Title: Homo sapiens ABCC2 (ATP-binding cassette sub-family C member 2)

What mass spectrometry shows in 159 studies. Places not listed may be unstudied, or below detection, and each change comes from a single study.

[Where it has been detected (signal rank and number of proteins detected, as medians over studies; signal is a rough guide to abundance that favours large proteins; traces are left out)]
bile; rank 130 of 2000 (2 studies, 85 to 170)
A549 cells (Homo sapiens with Simian adenovirus Y25 with Severe acute respiratory syndrome coronavirus 2); rank 540 of 6400 (1 study)
K029A cells; rank 710 of 6600 (1 study)
A549 cells (Homo sapiens with Influenza A virus); rank 1100 of 8600 (3 studies, 730 to 1700)
Panc 10.05 cells; rank 940 of 5500 (1 study)
A549-hACE2 cells; rank 1100 of 6700 (1 study)
A549-hACE2 cells (Homo sapiens with Severe acute respiratory syndrome coronavirus 2); rank 1100 of 6700 (1 study)
UMRC-2 cells; rank 680 of 2400 (1 study)
liver spheroids; rank 1200 of 5900 (1 study)
A549-ACE2 cells; rank 1300 of 6000 (2 studies, 430 to 2200)
A549 cells (Homo sapiens with Human adenovirus C serotype 5); rank 1300 of 5600 (1 study)
A549-ACE2 cells (Homo sapiens with Severe acute respiratory syndrome coronavirus 2); rank 1300 of 6000 (2 studies, 430 to 2300)
hepatocyte spheroids; rank 1000 of 3400 (2 studies, 790 to 1300)
A549 cells; rank 1400 of 6300 (26 studies, middle half 1100 to 1900)
cerebrospinal fluid; rank 630 of 1200 (2 studies, 460 to 790)
Huh1 cells; rank 1400 of 5900 (2 studies, 730 to 2100)
HCCLM3 cells; rank 1400 of 5800 (1 study)
A549 cells (Homo sapiens with Influenza B virus); rank 1400 of 5300 (1 study)
hepatocytes; rank 1200 of 3500 (7 studies, 850 to 2200)
HepaRG cells; rank 980 of 2300 (2 studies, 920 to 1000)
kidney tubulointerstitium; rank 1700 of 6800 (1 study)
C3A cells; rank 1500 of 3400 (1 study)
Huh7 cells (Homo sapiens with MERS coronavirus); rank 2100 of 6900 (1 study)
Huh7 cells (Homo sapiens with Severe acute respiratory syndrome coronavirus 2); rank 2300 of 7600 (1 study)
HepG2 cells; rank 2100 of 6400 (18 studies, middle half 1700 to 3400)
kidney cortex; rank 2200 of 6200 (1 study)
primary hepatocytes; rank 2100 of 5400 (2 studies, 2000 to 2200)
liver; rank 2000 of 4900 (15 studies, middle half 1800 to 2400)
OV231 cells; rank 2500 of 7200 (1 study)
A549-ACE2 cells (Homo sapiens with Severe acute respiratory syndrome-related coronavirus); rank 2200 of 5700 (1 study)
H1944 cells; rank 1600 of 2700 (1 study)
MKN45 cells; rank 1600 of 2400 (1 study)
AsPC-1 cells; rank 2700 of 6700 (1 study)
Huh7 cells; rank 2900 of 7400 (7 studies, 1200 to 5300)
kidney tubules; rank 2400 of 5000 (1 study)
HepAD38 cells; rank 2300 of 4400 (1 study)
metastatic pancreatic ductal adenocarcinoma tumor; rank 3000 of 7000 (1 study)
kidney; rank 2600 of 5200 (2 studies, 2100 to 3100)
H460 cells; rank 2000 of 3000 (1 study)
A549 cells (Homo sapiens with Severe acute respiratory syndrome coronavirus 2); rank 2400 of 4100 (4 studies, 1800 to 3100)
Huh7 cells (Homo sapiens with SARS coronavirus); rank 3200 of 6500 (1 study)
MEL202 R625G-DEG cells; rank 3500 of 7900 (1 study)
MNT-1 cells; rank 3100 of 5800 (2 studies, 2200 to 4000)
SW1990 cells; rank 3500 of 7000 (1 study)
Caco-2 cells; rank 3000 of 5200 (3 studies, 2500 to 3200)
jejunal enterocytes; rank 3400 of 6200 (1 study)
Caco-2 cells (Homo sapiens with Severe acute respiratory syndrome coronavirus 2); rank 3100 of 5100 (4 studies, 2700 to 3200)
OV81.2 cells; rank 3800 of 7200 (1 study)
A-498 cells; rank 3800 of 7400 (1 study)
VL-17A cells; rank 3500 of 6100 (1 study)
LM3 cells; rank 3300 of 5300 (1 study)
HCT116 cells; rank 3800 of 7000 (12 studies, middle half 2500 to 4000)
293T cells; rank 4000 of 7600 (1 study)
293T cells (Homo sapiens with Severe acute respiratory syndrome coronavirus 2); rank 4000 of 7600 (1 study)
SUM159PT cells; rank 4200 of 7200 (1 study)
NCI-H2030 cells; rank 3900 of 6200 (1 study)
A375 cells; rank 4800 of 9000 (1 study)
Calu-3 cells; rank 4400 of 7400 (1 study)
intestinal organoid monolayers (Homo sapiens with microbial community); rank 4100 of 6300 (1 study)
Calu-3 cells (Homo sapiens with Severe acute respiratory syndrome coronavirus 2); rank 4500 of 7400 (1 study)
pericytes; rank 4300 of 6500 (1 study)
MCF10A cells; rank 4400 of 6800 (2 studies, 4400 to 4500)
intestinal organoid monolayers; rank 4300 of 6300 (1 study)
jejunal mucosa; rank 4400 of 6400 (1 study)
MIA PaCa-2 cells; rank 5100 of 7800 (2 studies, 4300 to 5900)
cultured breast cell line; rank 4800 of 6900 (1 study)
SK-MEL-28 cells; rank 6700 of 11000 (1 study)
MDA-MB-468 cells; rank 7300 of 11000 (1 study)
1321N1 cells; rank 7400 of 11000 (1 study)

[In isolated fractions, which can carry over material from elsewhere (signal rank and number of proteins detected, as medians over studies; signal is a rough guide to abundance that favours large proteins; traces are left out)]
Caco-2 cells, extracellular vesicles; rank 120 of 1700 (1 study)
Caco-2 cells, membranes; rank 270 of 2600 (1 study)
A549 cells, early endosomes (Homo sapiens with Influenza A virus); rank 560 of 7400 (1 study)
amniotic fluid, extracellular vesicles; rank 470 of 4100 (2 studies, 160 to 780)
A549 cells, late endosomes (Homo sapiens with Influenza A virus); rank 650 of 7200 (1 study)
HCT116 cells, membranes; rank 520 of 3800 (1 study)
MIHA cells, extracellular vesicles; rank 370 of 1800 (1 study)
HepG2 cells, mitochondria; rank 410 of 1700 (1 study)
liver, low-speed pellet; rank 940 of 3600 (1 study)
Huh7 cells, nucleus; rank 1100 of 4200 (1 study)
HCT116 cells, nucleus; rank 1300 of 4700 (1 study)

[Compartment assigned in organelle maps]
Golgi apparatus, including endosome and lysosome (UniProt gives apical cell membrane); HCC827 cells, NCI-H322 cells
plasma membrane; A549 cells

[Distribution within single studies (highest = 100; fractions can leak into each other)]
liver cancer cell lines 100, kidney cancer cell lines 98, biliary tract cancer cell lines 31, skin cancer cell lines 30, down to bone cancer cell lines 12
BT-20 cells 100, HCC1419 cells 16, SUM149PT cells 11, HCC1143 cells 11, down to CAL-51 cells 8
Caco-2 cells membranes 100
HuH-1 cells 100, PLC/PRF/5 cells 42, HepG2 cells 33, HLF cells 4, down to HLE cells 2
NCI-H2030 cells 100, SK-MEL-2 cells 16
Panc 10.05 cells 100, AsPC-1 cells 24, SW1990 cells 14, PANC-1 cells 4, down to MIA PaCa-2 cells 2
A549 cells 100, HepG2 cells 18, RKO cells 1, MCF7 cells 1, down to HEK293 cells 1

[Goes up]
human A375 melanoma cells | riboflavin-deficient vs 1 µM riboflavin medium, 96 h | 1.7-fold (n=5)
human A375 melanoma cells | riboflavin-deficient vs 1 µM riboflavin medium, 144 h | 2-fold (n=5)
cultured human cells | covalent PIN1 inhibitor CL74 vs DMSO | 1.3-fold (n=2)
human HCC827 lung adenocarcinoma cells | gefitinib-resistant HCC827/GR vs parental HCC827 | 3.1-fold (n=3)
human HCT116 colorectal cancer cells | CSC-enriched spheroids in serum-free 3D culture vs adherent parental cells in serum-containing medium | 2.1-fold (n=3)
human Huh7 cells | 10 µM DUBTAC A1 (48 h) vs DMSO | 1.8-fold (n=3)
human Ff-I01 iPSCs differentiated into hepatocyte-like cells in 2D culture | day 11 of differentiation vs day 0 iPSCs | 2-fold (n=3)
human Ff-I01 iPSCs differentiated into hepatocyte-like cells in 2D culture | day 13 of differentiation vs day 0 iPSCs | 4-fold (n=3)
human Ff-I01 iPSCs differentiated into hepatocyte-like cells in 2D culture | day 17 of differentiation vs day 0 iPSCs | 7.5-fold (n=2)
human Ff-I01 iPSCs differentiated into hepatocyte-like cells in 2D culture | day 21 of differentiation vs day 0 iPSCs | 7.1-fold (n=3)
fresh-frozen tumour tissue from patients with liver or bile duct cancers | hepatocellular carcinoma vs intrahepatic cholangiocarcinoma on normal liver | 110-fold (n=6)
membrane proteins from human lung adenocarcinoma cell lines | CL1-5 cell line vs CL1-0 cell line | quantified only in CL1-5 (n=3)
human pancreatic ductal adenocarcinoma cells | sotorasib (3 days) vs DMSO | 1.7-fold (n=3)
human SW620 colorectal adenocarcinoma cells vs human SW480 colorectal adenocarcinoma cells | SW620 vs SW480 cells | 3.6-fold (n=3)

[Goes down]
human A549 lung carcinoma cells | PRDX6 knockdown vs control siRNA | 1.7-fold (n=3)
adrenal gland tissue from children | adrenocortical tumour vs normal adrenal tissue | 2-fold (n=32)
human C3A hepatocellular carcinoma cells | 3D culture vs 2D culture | 3.7-fold (n=3)
human HCT116 colon cancer cells | 40 µM berberine vs DMSO control | quantified only in control (n=3, technical repeats)
human K029A melanoma cells | chronic BRAF-inhibitor resistant vs parental, both DMSO-treated | 3.3-fold (n=3)
liver tissue of hepatocellular carcinoma patients | hepatocellular carcinoma tumor vs matched adjacent non-tumor tissue | 2.1-fold (n=8)
FACS-sorted green-labelled human M1B26 cells (transformed MCF10A derivative) vs FACS-sorted red-labelled human MCF10A breast epithelial cells | transformed M1B26 cells vs MCF10A cells | 1.7-fold (n=5)
human SUM159 breast cancer cells | MZ1-resistant vs parental | 2.6-fold (n=4)

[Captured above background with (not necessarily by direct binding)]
anti-HA pull-downs from human A549 cells expressing HA-tagged viral proteins | HA-SARS-CoV-2 ORF3 pull-down vs control pull-down | 9.4-fold (n=4)
anti-HA pull-downs from human A549 cells expressing HA-tagged viral proteins | HA-SARS-CoV ORF3a pull-down vs control pull-down | 4.5-fold (n=4)
anti-His pull-downs from human A549 lung carcinoma cells transfected with GFP-His-tagged constructs | NCAP-GFP-His pull-down vs GFP-His alone, both untreated | 3-fold (n=3)
streptavidin pull-downs of biotinylated proteins from CD9-knockout human A549 lung epithelial cells | CD9-TurboID vs cytosolic TurboID, 30 min biotin | quantified only in CD9 uninfected 30 min (n=3)
streptavidin pull-downs of biotinylated proteins from CD9-knockout human A549 lung epithelial cells | CD9-TurboID vs cytosolic TurboID, 60 min biotin | quantified only in CD9 uninfected 60 min (n=3)
streptavidin pull-downs of biotinylated proteins from CD9-knockout human A549 lung epithelial cells | CD9-TurboID vs cytosolic TurboID, 240 min biotin | quantified only in CD9 uninfected 240 min (n=3)

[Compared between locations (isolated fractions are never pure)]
Homo sapiens | HepG2 cells vs PH5CH hepatocytes | quantified only in HepG2 (n=3)

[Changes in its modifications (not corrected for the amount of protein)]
S283 phosphorylation (Q92887): human HCT116 cells | Salmonella infection for 2 h vs 30 min | 1.6-fold higher (n=3)
S283 phosphorylation (Q92887): human HepG2 cells | 10% serum (10 min) vs untreated | 1.7-fold lower (n=4)
S283 phosphorylation (Q92887): human MIA PaCa-2 pancreatic cancer cells | MRTX1257 (24 h) vs DMSO | 1.4-fold higher (n=4)
S283 phosphorylation (Q92887): human MIA PaCa-2 cells | 10% serum (10 min) vs untreated | 1.6-fold lower (n=4)
S283 phosphorylation (Q92887): human ML-1 cells | 10% serum (10 min) vs untreated | 70-fold lower (n=4)
S283 phosphorylation (Q92887): human pancreatic ductal adenocarcinoma cells | copanlisib plus subasumstat (24 h) vs vehicle control (24 h) | 1.8-fold higher (n=3)